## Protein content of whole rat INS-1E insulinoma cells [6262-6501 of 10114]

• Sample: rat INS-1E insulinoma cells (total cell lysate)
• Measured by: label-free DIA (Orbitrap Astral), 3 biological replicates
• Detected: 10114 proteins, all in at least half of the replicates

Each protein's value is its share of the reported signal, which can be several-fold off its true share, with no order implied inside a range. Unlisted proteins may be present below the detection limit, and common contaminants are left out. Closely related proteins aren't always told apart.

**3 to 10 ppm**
Protocadherin beta 16-like (AC131360.2) [A0A8I5ZTE3]; Actin-like protein 6B (Actl6b) [P86173]; ADAM metallopeptidase with thrombospondin type 1 motif, 15 (Adamts15) [D3ZXM1]; ADAM metallopeptidase with thrombospondin type 1 motif, 17 (Adamts17) [D4ABB3]; NADH:ubiquinone oxidoreductase subunit B2 (Adck2) [D3ZRE6]; Adhesion G-protein coupled receptor G1 (Adgrg1) [A0ABK0LPZ5]; Afamin (Afm) [G3V9R9]; Apical junction component 1 homolog (Ajm1) [D3ZTF0]; ALMS1, centrosome and basal body associated protein (Alms1) [A0A8I6G4M9]; Alpha-methylacyl-CoA racemase (Amacr) [P70473]; Anaphase-promoting complex subunit 11 (Anapc11) [D3ZXH8]; Gamma-secretase subunit APH-1 (Aph1a) [A0ABK0KYA7]; Rho GTPase-activating protein 11A (Arhgap11a) [D3Z951]; Rho GTPase activating protein 6 (Arhgap6) [A0A8I6AAE4]; Arrestin domain-containing protein 1 (Arrdc1) [B0BNL6]; Ankyrin repeat and SOCS box-containing 13 (Asb13) [D3ZEJ6]; Ankyrin repeat and SOCS box-containing 7 (Asb7) [A0A8I5ZQV9]; Potassium-transporting ATPase alpha chain 1 (Atp4a) [P09626]; ATP synthase mitochondrial F1 complex assembly factor 1 (Atpaf1) [D3ZY50]; Beta-secretase 1 (Bace1) [P56819]; BMP-2 inducible kinase (Bmp2k) [A0A8I5ZTX4]; Transcription factor IIIB 50 kDa subunit (Brf2) [Q4V8D6]; Coiled-coil and C2 domain containing 2A (Cc2d2a) [A0A0G2K9D9]; Cholecystokinin (Cck) [P01355]; Cyclin-A2 (Ccna2) [A0A0G2JVY9]; G1/S-specific cyclin-D2 (Ccnd2) [Q04827].
Cyclin-dependent kinase 2 associated protein 1 (Cdk2ap1) [F7F7G5]; Centromere protein O (Cenpo) [A0A8I6A3Y0]; CLK4-associating serine/arginine rich protein (Clasrp) [Q5HZB6]; H(+)/Cl(-) exchange transporter 7 (Clcn7) [P51799]; Circadian locomoter output cycles protein kaput (Clock) [A0A0G2K8N0]; CCR4-NOT transcription complex subunit 6 (Cnot6) [Q6AXU9]; Catechol-O-methyltransferase domain containing 1 (Comtd1) [D3ZM21]; RGD1565685 protein (Cxhxorf38) [B1WBZ6]; Cytochrome P450 4F5 (Cyp4f5) [A6K954]; Death-associated protein kinase 1 (Dapk1) [A0A0G2K5V8]; DENN domain containing 3 (Dennd3) [A0A8I6G2K6]; Diacylglycerol kinase theta (Dgkq) [D3ZEY4]; RNA helicase (Dhx38) [D4A321]; Divergent protein kinase domain 2A (Dipk2a) [A0A0G2K1M5]; Disks large-associated protein 2 (Dlgap2) [P97837]; DnaJ homolog subfamily B member 9 (Dnajb9) [P97554]; Sister chromatid cohesion protein DCC1 (Dscc1) [D4ACA3]; Dishevelled segment polarity protein 2 (Dvl2) [D3ZB71]; EFR3 homolog A (Efr3a) [A0ABK0LXL3]; Eukaryotic translation initiation factor 5A (Eif5a2) [G3V7J7]; Very long chain fatty acid elongase 5 (Elovl5) [Q920L7]; Ectonucleoside triphosphate diphosphohydrolase 7 (Entpd7) [D3ZNB5]; Ephrin type-A receptor 7 (Epha7) [P54759]; Glutamate-rich 1 (Erich1) [F7FM87]; Protein FAM136A (Fam136a) [B0BN94]; F-box protein 33 (Fbxo33) [A0A8I6ADZ5].
F-box only protein (Fbxo9) [A0A8L2UIB1]; F-box/WD repeat-containing protein 2 (Fbxw2) [B2RZ17]; FCH and mu domain containing endocytic adaptor 1 (Fcho1) [A0A8I6A3Y9]; Fucose kinase (Fcsk) [A0ABK0L1G3]; Protein fem-1 homolog B (Fem1b) [P0C6P7]; Filamin-A-interacting protein 1 (Filip1) [Q8K4T4]; Folliculin interacting protein 2 (Fnip2) [A0A0G2JUW9]; Forkhead box protein P1 (Foxp1) [Q498D1]; Forkhead box P4 (Foxp4) [A0A0G2JXI7]; FUN14 domain-containing protein 1 (Fundc1) [Q5BJS4]; GA binding protein transcription factor subunit beta 2 (Gabpb2) [D3ZSD3]; Polypeptide N-acetylgalactosaminyltransferase (Galnt12) [D4A849]; Transcription factor GATA-4 (Gata4) [P46152]; Glucocorticoid-induced transcript 1 protein (Glcci1) [A0A0G2JU60]; GLIS family zinc finger 3 (Glis3) [A0ABK0LU03]; Glutaminase liver isoform, mitochondrial (Gls2) [P28492]; G patch domain-containing protein 4 (Gpatch4) [Q566R3]; G protein-coupled receptor 158 (Gpr158) [A0A0A0MY13]; G protein-coupled receptor 39 (Gpr39) [A0A8J8Y1V6]; G protein-coupled receptor, class C, group 5, member B (Gprc5b) [A0A0G2K4B0]; G protein-coupled receptor kinase (Grk5) [A0ABK0LER5]; Transcription initiation factor IIA subunit 1 (Gtf2a1) [O08949]; Histone deacetylase 8 (Hdac8) [B1WC68]; 3'-5' exoribonuclease HELZ2 (Helz2) [D4ADC2]; Adenosine 5'-monophosphoramidase HINT3 (Hint3) [Q8K3P7]; Hepatocyte nuclear factor 4-alpha (Hnf4a) [P22449].
Homologous recombination OB-fold protein (Hrob) [Q6GX86]; Intraflagellar transport protein 70B (Ift70b) [B2RYD6]; U3 small nucleolar ribonucleoprotein protein IMP4 (Imp4) [Q5PQR5]; Inhibitor of growth protein 3 (Ing3) [Q498T3]; Chromatin-remodeling ATPase INO80 (Ino80) [D4A6Q6]; IQ motif containing E (Iqce) [A0ABK0M2F5]; [histone H3]-trimethyl-L-lysine(9) demethylase (Kdm4c) [F1LS62]; Kinesin-like protein KIF18B (Kif18b) [Q4KLL9]; Kinesin family member 7 (Kif7) [A0ABK0LG15]; Kelch domain containing 4 (Klhdc4) [A0ABK0M0D9]; L3MBTL histone methyl-lysine binding protein 3 (L3mbtl3) [A0A8I5ZZG3]; LIM homeobox 2 (Lhx2) [D4A380]; Lipoyl synthase, mitochondrial (Lias) [Q5XIH4]; Zinc finger protein 780B (LOC134478825) [A0ABK0LRD5]; Leucine-rich repeat and fibronectin type-III domain-containing protein 3 (Lrfn3) [B0BNK7]; Volume-regulated anion channel subunit LRRC8C (Lrrc8c) [Q498T9]; Volume-regulated anion channel subunit LRRC8D (Lrrc8d) [Q5U308]; LysM and putative peptidoglycan-binding domain-containing protein 1 (Lysmd1) [Q5HZA4]; Macoilin (Maco1) [Q4V7D3]; Dual specificity mitogen-activated protein kinase kinase 5 (Map2k5) [Q62862]; Magnesium-dependent phosphatase 1 (Mdp1) [D4A4U3]; Mediator of RNA polymerase II transcription subunit 22 (Med22) [A0JPN6]; Mediator of RNA polymerase II transcription subunit 31 (Med31) [D4A7J4]; mRNA m(6)A methyltransferase (Mettl3) [F7FFC6]; Methylated-DNA--protein-cysteine methyltransferase (Mgmt) [P24528]; MKS transition zone complex subunit 1 (Mks1) [F1LSL4].
Membrane magnesium transporter 2 (Mmgt2) [Q6P719]; rRNA methyltransferase 1, mitochondrial (Mrm1) [D3ZK81]; Transcription termination factor 4, mitochondrial (Mterf4) [Q4G078]; Metal-response element-binding transcription factor 2 (Mtf2) [A0A8I5ZSG2]; Myosin VA (Myo5a) [A0A0G2K9S4]; Alpha/beta-tubulin-N-acetyltransferase 9 (Nat9) [A6HKK9]; Adaptin ear-binding coat-associated protein 2 (Necap2) [Q6P756]; Neurofilament medium polypeptide (Nefm) [P12839]; H/ACA ribonucleoprotein complex subunit 2 (Nhp2) [A6HE60]; Nucleolar protein 4-like (Nol4l) [A0ABK0LMK3]; COUP transcription factor 2 (Nr2f2) [O09018]; Neuronal vesicle trafficking-associated protein 2 (Nsg2) [Q3KR51]; NT-3 growth factor receptor (Ntrk3) [Q03351]; N-glycosylase/DNA lyase (Ogg1) [O70249]; Opa interacting protein 5 (Oip5) [A0A0G2K615]; Oxysterol-binding protein (Osbpl3) [D3ZHZ3]; Oxysterol-binding protein (Osbpl7) [A0ABK0L2K0]; tRNA N6-adenosine threonylcarbamoyltransferase, mitochondrial (Osgepl1) [Q4V7F3]; Paladin (Pald1) [D3ZCT5]; Pantothenate kinase 2 (Pank2) [F1LT70]; Pantothenate kinase 3 (Pank3) [D3ZUQ7]; Partitioning defective 3 homolog (Pard3) [Q9Z340]; Protocadherin gamma subfamily B, 7 (Pcdhgb7) [Q5PQQ0]; 6-phosphofructo-2-kinase/fructose-2,6-bisphosphatase 4 (Pfkfb4) [P25114]; PICALM interacting mitotic regulator like 1 (Pimreg) [A0ABK0L7N6]; RING-type E3 ubiquitin transferase (Pja1) [A0A8I6AEG5].
Pleckstrin homology domain containing A7 (Plekha7) [A0A8I6GKY3]; DNA polymerase kappa (Polk) [A0A0G2K4L7]; DNA-directed RNA polymerase I subunit RPA34 (Polr1g) [D4ADE7]; DNA-directed RNA polymerase III subunit RPC6 (Polr3f) [A0A8I6G3H2]; Protein O-mannose kinase (Pomk) [Q4V8A9]; Peptidyl-prolyl cis-trans isomerase F, mitochondrial (Ppif) [P29117]; Protein phosphatase 1, regulatory subunit 13 like (Ppp1r13l) [F1LW07]; Serine/threonine-protein phosphatase 4 regulatory subunit 4 (Ppp4r4) [A0A8I5ZPK8]; Protein phosphatase (Pptc7) [D4A520]; Serine/threonine-protein kinase (Prkd3) [D4A229]; Pre-mRNA-processing factor 40 homolog B (Prpf40b) [F1LTJ8]; Proline rich 12 (Prr12) [A0A0G2K5M6]; Proline-rich transmembrane protein 1 (Prrt1) [Q6MG82]; Periodic tryptophan protein 2 homolog (Pwp2) [D3ZV54]; Glutamyl-tRNA(Gln) amidotransferase subunit A, mitochondrial (Qrsl1) [Q5FWT5]; Ras-related protein Rab-12 (Rab12) [P35284]; Ral guanine nucleotide dissociation stimulator like 3 (Ralgdsl3) [A0ABK0LCF5]; Ral GEF with PH domain and SH3 binding motif 2 (Ralgps2) [A0A0G2JTI5]; RNA-binding protein 33 (Rbm33) [A0A8I6AN05]; RNA-binding protein 45 (Rbm45) [G3V9K8]; RNA binding motif protein 7 (Rbm7) [A0A8I6ACC7]; RING-type E3 ubiquitin transferase (Rc3h2) [A0ABK0LNQ3]; NADP-retinol dehydrogenase (Rdh13) [D3ZFR9]; Protein RFT1 homolog (Rft1) [A0A8I6AD77]; Regulator of G-protein signaling 10 (Rgs10) [A0ABK0LTM1]; Ras homolog family member D (Rhod) [D4ADM8].
E3 ubiquitin-protein ligase RNF135 (Rnf135) [Q5M929]; Ribosomal RNA-processing protein 8 (Rrp8) [Q5U4F0]; RT1 class Ib, locus M3, gene 1 (RT1-M3-1) [A0ABK0LBG3]; Sterile alpha motif domain containing 9 (Samd9) [A0A0G2JVW6]; Sin3A associated protein 30 (Sap30) [D3ZC08]; SEC14-like protein 1 (Sec14l1) [A0A8I5ZQG0]; SEC14-like protein 2 (Sec14l2) [Q99MS0]; Vesicle-trafficking protein SEC22a (Sec22a) [Q642F4]; SUMO specific peptidase 7 (Senp7) [A0A8I5ZZQ8]; Neuroserpin (Serpini1) [Q9JLD2]; Probable helicase senataxin (Setx) [D4AEB3]; Small G protein signaling modulator 2 (Sgsm2) [A0A0U1RS33]; Small glutamine-rich tetratricopeptide repeat-containing protein beta (Sgtb) [Q80W98]; E3 ubiquitin-protein ligase SH3RF1 (Sh3rf1) [Q71F54]; protein acetyllysine N-acetyltransferase (Sirt6) [A0ABZ3NNE3]; SLAIN motif family, member 2 (Slain2) [G3V6A2]; Mitochondrial coenzyme A transporter SLC25A42 (Slc25a42) [P0C546]; Adenosine 3'-phospho 5'-phosphosulfate transporter 2 (Slc35b3) [A0A8I6ACP7]; Solute carrier family 35, member D3 (Slc35d3) [D4A5L7]; Solute carrier family 35 member F6 (Slc35f6) [Q5RKH7]; Solute carrier family 37 (Glycerol-3-phosphate transporter), member 1 (Slc37a1) [Q66H72]; Zinc transporter ZIP11 (Slc39a11) [A0ABK0KW29]; Solute carrier family 49 member 4 (Slc49a4) [Q66H95]; Structure-specific endonuclease subunit SLX4 (Slx4) [F1LU18]; Nonsense-mediated mRNA decay factor SMG9 (Smg9) [Q5PQS6]; Small integral membrane protein 12 (Smim12) [D4ACP2].
Sorting nexin-19 (Snx19) [A0A8I6ABN1]; Sorting nexin (Snx32) [F1LU14]; Sp3 transcription factor (Sp3) [A0A0G2K5M1]; Spermatogenesis-associated protein 20 (Spata20) [F1LSR7]; SPATS2-like protein (Spats2l) [Q5U2T3]; SPG11 vesicle trafficking associated, spatacsin (Spg11) [A0A0G2JZP7]; SRC kinase signaling inhibitor 1 (Srcin1) [A0A8I5ZQE0]; protein-serine/threonine phosphatase (Ssh2) [A0ABK0LZ34]; CMP-N-acetylneuraminate-beta-galactosamide-alpha-2,3-sialyltransferase 2 (St3gal2) [G3V8B2]; Type 2 lactosamine alpha-2,3-sialyltransferase (St3gal6) [Q569D2]; StAR-related lipid transfer protein 7, mitochondrial (Stard7) [A0A8I6ATX5]; SPT20 homolog, SAGA complex component (Supt20h) [A0A0G2KAS5]; TATA-box binding protein associated factor 5 like 1 (Taf5l1) [A0ABK0M2M1]; Transport and golgi organization 6 homolog (Tango6) [A0ABK0LEU6]; Deoxyribonuclease TATDN1 (Tatdn1) [A0A8I6AHP3]; TBC1 domain family, member 10a (Tbc1d10a) [Q587K3]; TBC1 domain family, member 20 (Tbc1d20) [A0ABZ3NN82]; TBC1 domain family, member 4 (Tbc1d4) [A0A8I6ABF1]; Thromboxane-A synthase (Tbxas1) [P49430]; Calcineurin B homologous protein 3 (Tesc) [A0ABK0LJW1]; Thrombospondin type-1 domain-containing protein 4 (Thsd4) [A0A8I6AN95]; TIA1 cytotoxic granule-associated RNA binding protein (Tia1) [A0A8I6AQH6]; Mitochondrial import inner membrane translocase subunit Tim9 (Timm9) [Q9WV97]; Transmembrane protein 107 (Tmem107) [A0ABK0L6D5]; Transmembrane protein 17 (Tmem17) [Q5HZE5]; Transmembrane protein 192 (Tmem192) [Q5U1Y0].
Transmembrane protein 219 (Tmem219) [A0ABK0LKA6]; Transmembrane protein 259 (Tmem259) [F1LPC5]; Transmembrane protein 39B (Tmem39b) [Q66H44]; Tumor necrosis factor alpha-induced protein 3 (Tnfaip3) [M0R7V5]; Activated CDC42 kinase 1 (Tnk2) [F1M7W9]; TSPY-like 4 (Tspyl4) [A0ABK0LSS6]; Tetratricopeptide repeat protein 5 (Ttc5) [Q5BK48]; Alpha tocopherol transfer protein like (Ttpal) [D3ZGM8]; Ubiquitin-conjugating enzyme E2G 2 (Ube2g2) [A0A8J8Y678]; Ubiquitin-like 7 (Ubl7) [A0A8I5ZWS3]; Unc-13 homolog B (Unc13b) [A0A8I6AGA8]; Ubiquitin carboxyl-terminal hydrolase (Usp20) [A0A8I6AC85]; Ubiquitin carboxyl-terminal hydrolase 25 (Usp25) [A0A8I5ZPF8]; ubiquitinyl hydrolase 1 (Usp32) [A0ABK0LZD2]; UTP6 small subunit processome component (Utp6) [F1M805]; Protein UXT (Uxt) [Q63ZY7]; Vacuolar ATPase assembly protein VMA12 (Vma12) [Q5BK13]; Vacuolar protein sorting 13 homolog B (Vps13b) [A0A8I5Y7Q0]; WD repeat domain 46 (Wdr46) [A0A8J8XQ12]; WD repeat domain-containing protein 83 (Wdr83) [Q5BLX8]; NEDD4-like E3 ubiquitin-protein ligase WWP1 (Wwp1) [F7FIK1]; Zinc finger and BTB domain-containing protein 44 (Zbtb44) [A0A8L2Q3C2]; Palmitoyltransferase (Zdhhc20) [E9PT74]; Palmitoyltransferase ZDHHC3 (Zdhhc3) [Q2TGK3]; Zinc finger, C3H1-type containing (Zfc3h1) [A0A8I6A504]; Zinc finger protein 219 (Zfp219) [A6KEF7].
Zinc finger protein 266 (Zfp266) [F1MAL0]; Zinc finger protein 275 (Zfp275) [D3ZRH5]; Zinc finger protein 277 (Zfp277) [A0A8I5ZM30]; Zinc finger protein 420 (Zfp420) [M0R494]; Zinc finger protein 771 (Zfp771) [F1M1R7]; Protrudin (Zfyve27) [Q6P7B7].